CALR (Calreticulin) in Equus caballus

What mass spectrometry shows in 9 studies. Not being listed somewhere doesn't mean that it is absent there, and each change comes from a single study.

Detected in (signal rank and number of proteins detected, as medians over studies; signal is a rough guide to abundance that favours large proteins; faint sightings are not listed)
myofibroblasts | no. 45 of 3200 (1 study)
endometrium | no. 53 of 2000 (1 study)
superficial digital flexor tendon | no. 150 of 4600 (1 study)
common digital extensor tendon | no. 170 of 3800 (1 study)
deep digital flexor tendon | no. 200 of 3900 (1 study)
right atrium | no. 300 of 3900 (2 studies, 290 to 300)
dental pulp | no. 150 of 880 (1 study)
left ventricle | no. 330 of 3600 (2 studies, 280 to 370)
right ventricle | no. 390 of 4600 (1 study)
articular cartilage | no. 320 of 3000 (1 study)
left atrium | no. 400 of 3100 (3 studies, 300 to 420)

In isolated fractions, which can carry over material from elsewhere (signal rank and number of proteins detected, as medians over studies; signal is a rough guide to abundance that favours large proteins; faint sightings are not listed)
blood plasma, depleted of abundant proteins | no. 270 of 930 (1 study)